Caenorhabditis elegans let-504 (NF-kappa-B-activating protein C-terminal domain-containing protein) [Q966L6]

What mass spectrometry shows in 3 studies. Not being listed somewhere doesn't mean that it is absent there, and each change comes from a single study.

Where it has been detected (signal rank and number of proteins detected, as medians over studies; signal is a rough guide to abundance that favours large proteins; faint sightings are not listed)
• young adult | rank 3100 of 5400 (1 study)

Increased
• insoluble protein aggregates from Caenorhabditis elegans | day 6 vs day 0, wild type | 2.1x (n=3)
• whole Caenorhabditis elegans worms | ufd-3 mutant vs wild type | 1.9x (n=3)